## Mycoplasmopsis bovis PG45 extracellular vesicles compared with the producing cells

Mycoplasmopsis bovis is a wall-less cattle pathogen of the Mollicutes. Extracellular vesicles were isolated from culture supernatant by filtration down to 0.1 µm followed by ultracentrifugation, and their proteins were compared with those of whole cells harvested from the same cultures. Because vesicles bud from the single cell membrane, proteins anchored in or attached to that membrane would be expected to be favoured over cytoplasmic ones.

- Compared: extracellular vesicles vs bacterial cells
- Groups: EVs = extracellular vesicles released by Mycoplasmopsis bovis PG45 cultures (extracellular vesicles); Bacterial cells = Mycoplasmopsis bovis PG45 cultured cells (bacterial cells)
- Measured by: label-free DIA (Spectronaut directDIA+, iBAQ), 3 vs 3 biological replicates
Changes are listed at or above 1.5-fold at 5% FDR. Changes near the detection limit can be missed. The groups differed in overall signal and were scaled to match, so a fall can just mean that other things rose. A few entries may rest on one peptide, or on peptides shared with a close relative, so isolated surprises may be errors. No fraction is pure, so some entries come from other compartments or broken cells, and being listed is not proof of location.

Of 246 proteins tested, 101 were higher and 97 lower in “EVs” than in “Bacterial cells”.

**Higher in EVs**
- 312950642 – putative lipoprotein: 45×, 3/3 agree
- 312950792 – putative membrane protein: 43×, 3/3 agree
- 312950245 – hypothetical protein MBOVPG45_0048: 37×, 3/3 agree
- 312950113 – putative membrane protein: 36×, 3/3 agree
- 312950462 – membrane nuclease A: 35×, 3/3 agree
- 312950417 – putative lipoprotein: 27×, 3/3 agree
- 312950387 – peptide/opine/nickel uptake ABC transporter (PepT) family, permease protein: 22×, 3/3 agree
- 312950620 – putative membrane protein: 21×, 3/3 agree
- 312950798 – putative lipoprotein (PARCEL family): 18×, 3/3 agree
- 312950513 – conserved hypothetical protein (PARCEL family): 18×, 3/3 agree
- 312950227 – putative membrane protein: 18×, 3/3 agree
- 312950616 – variable surface lipoprotein, VspK: 18×, 3/3 agree
- 312950762 – putative lipoprotein: 16×, 3/3 agree
- 312950146 – putative membrane protein: 14×, 3/3 agree
- 312950480 – TraE family protein (ICEB-1 encoded): 13×, 3/3 agree
- 312950714 – putative lipoprotein: 12×, 3/3 agree
- 312950544 – putative membrane protein: 12×, 3/3 agree
- 312950640 – putative lipoprotein: 11×, 3/3 agree
- 312950832 – variable surface lipoprotein, VspE: 10×, 3/3 agree
- 312950130 – putative membrane protein: 9.8×, 3/3 agree
- 312950321 – putative lipoprotein, LppD family: 9.6×, 3/3 agree
- 312950540 – putative lipoprotein: 9.5×, 3/3 agree
- 312950253 – putative lipoprotein: 9.2×, 3/3 agree
- 312950150 – putative lipoprotein (ICEB-2 encoded): 9.2×, 3/3 agree
- 312950291 – putative lipoprotein (S41B peptidase family): 8.8×, 3/3 agree
- 312950188 – inorganic diphosphatase: 8.3×, 3/3 agree
- 312950399 – putative membrane protein: 7.8×, 3/3 agree
- 312950781 – conserved hypothetical protein: 7.7×, 2/2 agree
- 312950234 – putative oligopeptide ABC transporter, substrate-binding protein: 7.6×, 3/3 agree
- 312950720 – conserved domain protein: 7.4×, 3/3 agree
- 312950686 – putative membrane protein: 7.1×, 3/3 agree
- 312950552 – putative membrane protein: 6.9×, 3/3 agree
- 312950783 – putative membrane protein: 6.8×, 3/3 agree
- 312950525 – putative lipoprotein, HAD-superfamily hydrolase, subfamily IIIB: 6.3×, 3/3 agree
- 312950484 – putative membrane protein: 6.3×, 2/2 agree
- 312950265 – putative lipoprotein: 5.6×, 3/3 agree
- 312950626 – putative lipoprotein: 5.6×, 2/2 agree
- 312950097 – putative lipoprotein (ABC transporter, substrate-binding): 5.2×, 3/3 agree
- 312950700 – conserved domain protein: 5.2×, 2/2 agree
- 312950558 – Ser/Thr protein phosphatase family/ 5'-nucleotidase, C-terminal domain protein: 5.2×, 3/3 agree
- 312950459 – putative membrane protein: 5.2×, 3/3 agree
- 312950675 – putative membrane protein: 5.2×, 3/3 agree
- 312950654 – putative lipoprotein: 4.6×, 3/3 agree
- 312950411 – transporter, Mg2+ transporter-E (MgtE) family: 4.6×, 3/3 agree
- 312950830 – variable surface lipoprotein, VspL: 4.4×, 3/3 agree
- 312950190 – carbohydrate uptake ABC transporter-2 (CUT2) family, permease protein: 4.4×, 3/3 agree
- 312950485 – putative membrane protein: 4.4×, 3/3 agree
- 312950205 – oligopeptide ABC transporter, ATP-binding protein: 4.4×, 3/3 agree
- 312950614 – putative lipoprotein, LppB family: 4.3×, 3/3 agree
- 312950274 – putative membrane protein: 4.1×, 3/3 agree
- 312950638 – putative lipoprotein, LppB family: 4×, 3/3 agree
- 312950430 – membrane lipoprotein P81: 3.9×, 3/3 agree
- 312950796 – conserved hypothetical protein: 3.9×, 3/3 agree
- 312950799 – putative lipoprotein: 3.9×, 2/2 agree
- 312950330 – putative lipoprotein, nuclease family: 3.9×, 3/3 agree
- 312950681 – transporter, PTS glucose-glucoside (Glc) family: 3.8×, 3/3 agree
- 312950235 – ribosomal protein S15: 3.7×, 3/3 agree
- 312950100 – P48 lipoprotein: 3.6×, 3/3 agree
- 312950098 – oligopeptide ABC transporter, permease protein: 3.6×, 3/3 agree
- 312950576 – ribosomal protein L17: 3.5×, 3/3 agree
- 312950701 – putative lipoprotein, LppD family: 3.5×, 3/3 agree
- 312950679 – oligopeptide ABC transporter, ATP-binding protein: 3.5×, 3/3 agree
- 312950416 – putative lipoprotein: 3.5×, 3/3 agree
- 312950333 – peptidase, A8 (signal peptidase II) family: 3.4×, 3/3 agree
- 312950772 – cobalt ABC transporter, ATP-binding protein: 3.4×, 3/3 agree
- 312950414 – cell division protein FtsZ: 3.4×, 3/3 agree
- 312950706 – ABC transporter, ATP-binding protein: 3.3×, 3/3 agree
- 312950547 – putative membrane protein: 3.3×, 3/3 agree
- 312950788 – putative lipoprotein: 3×, 3/3 agree
- 312950528 – variable surface lipoprotein, VspG: 2.9×, 3/3 agree
- 312950093 – putative membrane protein: 2.9×, 3/3 agree
- 312950421 – prolipoprotein diacylglyceryl transferase: 2.8×, 3/3 agree
- 312950809 – DNA polymerase III, gamma and tau subunit: 2.7×, 3/3 agree
- 312950350 – ribosomal protein L23: 2.7×, 2/2 agree
- 312950360 – oligopeptide ABC transporter, permease protein: 2.7×, 3/3 agree
- 312950588 – cobalt ABC transporter, ATP-binding protein: 2.6×, 3/3 agree
- 312950709 – carbohydrate uptake ABC transporter-2 (CUT2) family, ATP-binding protein: 2.5×, 3/3 agree
- 312950197 – putative lipoprotein: 2.5×, 3/3 agree
- 312950132 – triose-phosphate isomerase: 2.4×, 3/3 agree
- 312950255 – glycerol uptake facilitator protein: 2.4×, 3/3 agree
- 312950262 – putative membrane protein (ICEB-1 encoded): 2.3×, 2/2 agree
- 312950388 – oligosaccharide ABC transporter, ATP-binding protein: 2.1×, 3/3 agree
- 312950145 – cation transporter, P-type ATPase (P-ATPase) family: 2×, 3/3 agree
- 312950225 – putative membrane protein: 2×, 3/3 agree
- 312950563 – putative lipoprotein: 1.9×, 2/2 agree
- 312950318 – PTS system, protein-N(PI)-phosphohistidine-sugar phosphotransferase: 1.9×, 3/3 agree
- 312950740 – ATP-dependent metalloprotease FtsH: 1.9×, 3/3 agree
- 312950601 – putative ATP synthase F1, alpha subunit: 1.9×, 3/3 agree
- 312950454 – ATP synthase F1, beta subunit: 1.8×, 3/3 agree
- 312950488 – ATP synthase F1, beta subunit: 1.8×, 3/3 agree
- 312950577 – putative membrane protein: 1.8×, 3/3 agree
- 312950095 – ATP synthase F0, B subunit: 1.8×, 3/3 agree
- 312950650 – fatty acid/phospholipid synthesis protein PlsX: 1.7×, 3/3 agree
- 312950506 – multidrug ABC transporter, ATP-binding protein: 1.7×, 3/3 agree
- 312950248 – ribosomal protein S9: 1.6×, 3/3 agree
- 312950191 – putative hydrolase: 1.5×, 3/3 agree
- 312950825 – potassium transporter, Trk family: 1.5×, 3/3 agree

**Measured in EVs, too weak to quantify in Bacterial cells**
- 312950410 – putative membrane protein: 3/3 replicates
- 312950213 – putative membrane protein (ICEB-2 encoded): 3/3 replicates
- 312950282 – variable surface lipoprotein, VspO: 3/3 replicates
- 312950346 – putative membrane protein: 3/3 replicates

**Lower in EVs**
- 312950455 – isoleucine--tRNA ligase: 180×, 2/2 agree
- 312950837 – HAD hydrolase, IIB family: 94×, 2/2 agree
- 312950128 – chromosome segregation protein SMC: 67×, 2/2 agree
- 312950344 – translation initiation factor IF-2: 26×, 3/3 agree
- 312950682 – ribosomal protein L24: 20×, 3/3 agree
- 312950450 – metallo-beta-lactamase family protein: 19×, 2/2 agree
- 312950412 – glycine hydroxymethyltransferase: 19×, 3/3 agree
- 312950101 – arginine--tRNA ligase: 17×, 3/3 agree
- 312950621 – ribosomal protein L28: 15×, 2/2 agree
- 312950673 – GTP-binding protein, GTP1/OBG family: 14×, 3/3 agree
- 312950816 – segregation and condensation protein B: 13×, 2/2 agree
- 312950722 – CTP synthase: 12×, 2/2 agree
- 312950499 – conserved hypothetical protein: 12×, 3/3 agree
- 312950712 – HPr(Ser) kinase/phosphatase: 11×, 2/2 agree
- 312950368 – putative transcription antitermination protein NusG: 10×, 3/3 agree
- 312950502 – preprotein translocase, SecY subunit: 9.2×, 3/3 agree
- 312950170 – putative membrane protein: 8.5×, 3/3 agree
- 312950802 – translation initiation factor IF-3: 8.5×, 2/2 agree
- 312950672 – lysine--tRNA ligase: 8.4×, 2/2 agree
- 312950726 – glyceraldehyde-3-phosphate dehydrogenase, type I: 7.7×, 3/3 agree
- 312950088 – conserved hypothetical protein: 7.6×, 2/2 agree
- 312950628 – HAD hydrolase, IIB family: 7.5×, 3/3 agree
- 312950752 – conserved hypothetical protein: 6.7×, 3/3 agree
- 312950103 – putative ribulose-phosphate 3-epimerase: 6.5×, 2/2 agree
- 312950331 – ribosomal protein L29: 6.4×, 3/3 agree
- 312950698 – D-xylulose 5-phosphate/D-fructose 6-phosphate phosphoketolase: 6.4×, 3/3 agree
- 312950743 – phosphopyruvate hydratase: 5.9×, 3/3 agree
- 312950728 – ribosomal protein S10: 5.9×, 3/3 agree
- 312950342 – pyrimidine-nucleoside phosphorylase: 5.6×, 3/3 agree
- 312950120 – ribosomal protein L7/L12: 5.6×, 3/3 agree
- 312950639 – DNA polymerase III, beta subunit: 4.9×, 3/3 agree
- 312950179 – 2,3-bisphosphoglycerate-independent phosphoglycerate mutase: 4.9×, 3/3 agree
- 312950753 – conserved hypothetical protein: 4.7×, 3/3 agree
- 312950820 – hypothetical protein MBOVPG45_0219: 4.5×, 2/2 agree
- 312950081 – pyruvate dehydrogenase complex, E3 component, dihydrolipoamide dehydrogenase: 4.3×, 3/3 agree
- 312950589 – putative acyl carrier protein phosphodiesterase: 4.1×, 3/3 agree
- 312950634 – peptide methionine sulfoxide reductase msrA/msrB: 4.1×, 3/3 agree
- 312950290 – ribosomal protein L3: 4×, 3/3 agree
- 312950564 – ribosome-associated GTPase EngA: 3.8×, 2/2 agree
- 312950396 – ribosomal protein L22: 3.7×, 3/3 agree
- 312950736 – lipoyltransferase and lipoate-protein ligase: 3.6×, 3/3 agree
- 312950312 – alanine--tRNA ligase: 3.5×, 2/2 agree
- 312950774 – hypoxanthine phosphoribosyltransferase: 3.5×, 2/2 agree
- 312950725 – oxidoreductase, zinc-binding dehydrogenase family: 3.5×, 3/3 agree
- 312950122 – single-strand DNA-binding protein: 3.5×, 3/3 agree
- 312950746 – DNA-binding protein HU: 3.3×, 3/3 agree
- 312950212 – translation elongation factor P: 3.3×, 3/3 agree
- 312950603 – glycerol-3-phosphate dehydrogenase: 3.2×, 2/2 agree
- 312950759 – endopeptidase La: 3.2×, 3/3 agree
- 312950822 – methionine adenosyltransferase: 3.2×, 3/3 agree
- 312950343 – HIT family protein: 3.2×, 3/3 agree
- 312950076 – cytidine deaminase: 3.1×, 3/3 agree
- 312950583 – DHH family protein: 3×, 3/3 agree
- 312950283 – ribosomal protein S3: 2.9×, 3/3 agree
- 312950665 – alcohol dehydrogenase, zinc-dependent: 2.9×, 3/3 agree
- 312950207 – ribosomal protein L27: 2.8×, 3/3 agree
- 312950292 – NADH dehydrogenase: 2.8×, 3/3 agree
- 312950364 – adenylate kinase: 2.7×, 3/3 agree
- 312950194 – 30S ribosomal protein: 2.7×, 3/3 agree
- 312950395 – oxidoreductase, FAD/FMN-binding protein: 2.7×, 3/3 agree
- 312950383 – histidine--tRNA ligase: 2.6×, 3/3 agree
- 312950475 – D-lactate dehydrogenase: 2.6×, 3/3 agree
- 312950223 – ribosomal protein L19: 2.6×, 3/3 agree
- 312950754 – putative phosphatase: 2.4×, 3/3 agree
- 312950256 – ribosomal protein S5: 2.4×, 3/3 agree
- 312950505 – putative membrane protein: 2.3×, 3/3 agree
- 312950199 – preprotein translocase, SecA subunit: 2.2×, 3/3 agree
- 312950711 – ribosomal protein L2: 2.2×, 3/3 agree
- 312950512 – putative calcium-binding protein: 2.2×, 3/3 agree
- 312950507 – pyruvate kinase: 2.1×, 3/3 agree
- 312950398 – putative lipoprotein: 2.1×, 3/3 agree
- 312950539 – ribosomal protein L1: 2.1×, 3/3 agree
- 312950152 – translation elongation factor Ts: 2×, 3/3 agree
- 312950204 – DJ-1/PfpI family protein: 2×, 3/3 agree
- 312950193 – ribosomal protein S12: 2×, 3/3 agree
- 312950704 – putative membrane protein: 2×, 2/2 agree
- 312950080 – phosphotriesterase family protein: 2×, 3/3 agree
- 312950111 – ribosomal protein L6: 2×, 3/3 agree
- 312950202 – conserved hypothetical protein: 2×, 3/3 agree
- 312950259 – ribosomal protein S18: 1.9×, 3/3 agree
- 312950226 – translation initiation factor IF-1: 1.9×, 2/2 agree
- 312950617 – ribosomal protein S6: 1.9×, 2/2 agree
- 312950118 – ribosomal protein L10: 1.9×, 3/3 agree
- 312950419 – deoxyribose-phosphate aldolase: 1.8×, 3/3 agree
- 312950735 – ATP synthase F1, epsilon subunit: 1.8×, 2/2 agree
- 312950623 – pyruvate dehydrogenase (acetyl-transferring) E1 component, beta subunit: 1.8×, 3/3 agree
- 312950254 – phosphopentomutase: 1.8×, 3/3 agree
- 312950354 – translation elongation factor G: 1.8×, 3/3 agree
- 312950184 – polyamine ABC transporter, ATP-binding protein: 1.7×, 3/3 agree
- 312950523 – ribosomal protein S17: 1.6×, 3/3 agree
- 312950449 – L-lactate dehydrogenase: 1.6×, 3/3 agree
- 312950275 – chaperone protein DnaK: 1.6×, 3/3 agree
- 312950296 – ribosomal protein S7: 1.6×, 3/3 agree
- 312950129 – trigger factor: 1.6×, 3/3 agree
- 312950719 – ribosomal protein L11: 1.6×, 3/3 agree
- 312950164 – ribosomal protein L21: 1.5×, 3/3 agree
- 312950678 – antioxidant, AhpC/TSA family: 1.5×, 3/3 agree

Proteins higher in the vesicles are mostly putative lipoproteins, membrane proteins and variable surface lipoproteins, together with membrane nuclease A and some proteins encoded on integrative conjugative elements, such as a TraE-family protein. Proteins lower in the vesicles are largely cytoplasmic machinery for translation and genome maintenance, including tRNA ligases, initiation factors IF-2 and IF-3, ribosomal proteins and the chromosome segregation protein SMC. Because abundances were scaled to the same total in each sample, the comparison reflects relative composition within each sample, not absolute amounts.